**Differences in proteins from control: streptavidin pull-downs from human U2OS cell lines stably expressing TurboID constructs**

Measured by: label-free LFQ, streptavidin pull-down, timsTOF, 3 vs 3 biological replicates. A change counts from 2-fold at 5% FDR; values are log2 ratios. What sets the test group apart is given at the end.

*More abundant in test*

| gene name | protein | log2 ratio | same direction in | q |
| --- | --- | --- | --- | --- |
| ZMYM2 | Zinc finger MYM-type protein 2 | +5.0 | 3/3 | 0.001 |
| NPAT | Protein NPAT | +2.5 | 3/3 | 0.02 |
| ZNF106 | Zinc finger protein 106 | +2.1 | 3/3 | 0.02 |
| ZC3H11A | Zinc finger CCCH domain-containing protein 11A | +2.1 | 3/3 | 0.02 |
| UIMC1 | BRCA1-A complex subunit RAP80 | +2.0 | 3/3 | 0.02 |
| EXOSC10 | Exosome complex component 10 | +1.7 | 3/3 | 0.02 |
| UBA52/RPS27A/UBB/… | Ubiquitin-ribosomal protein eL40 fusion protein | +1.6 | 3/3 | 0.01 |
| SP100 | Nuclear autoantigen Sp-100 | +1.6 | 3/3 | 0.01 |
| TPX2 | Targeting protein for Xklp2 | +1.5 | 3/3 | 0.03 |
| SUMO1 | Small ubiquitin-related modifier 1 | +1.5 | 3/3 | 0.03 |
| SUMO2 | Small ubiquitin-related modifier 2 | +1.4 | 3/3 | 0.01 |
| SLF2 | SMC5-SMC6 complex localization factor protein 2 | +1.3 | 3/3 | 0.03 |
| ANLN | Anillin | +1.2 | 3/3 | 0.03 |
| ZBTB33 | Transcriptional regulator Kaiso | +1.2 | 3/3 | 0.04 |
| SLX4 | Structure-specific endonuclease subunit SLX4 | +1.1 | 3/3 | 0.03 |

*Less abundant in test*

| gene | name | log2 ratio | same direction in | q |
| --- | --- | --- | --- | --- |
| GTF2E1 | General transcription factor IIE subunit 1 | -1.6 | 3/3 | 0.04 |
| TRIM33 | E3 ubiquitin-protein ligase TRIM33 | -1.1 | 3/3 | 0.04 |

The comparison: arsenic trioxide (2 h) vs no arsenic, TurboID-PML wild type. Arsenic trioxide binds PML and within minutes to hours drives its SUMO modification, then SUMO-dependent ubiquitination and degradation. U2OS cells stably expressing wild-type PML isoform IVa fused to the biotin ligase TurboID were treated or not with 1 µM arsenic trioxide for 2 h while biotin labelling was carried out. Streptavidin pull-downs from treated cells were compared with those from untreated cells.

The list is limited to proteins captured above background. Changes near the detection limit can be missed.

SUMO1, SUMO2 and ubiquitin rise in the PML neighbourhood with arsenic, in line with the drug's induction of PML SUMOylation and ubiquitination, together with nuclear body components such as SP100. TRIM33 is lower after treatment. The ubiquitin row combines several genes encoding identical ubiquitin.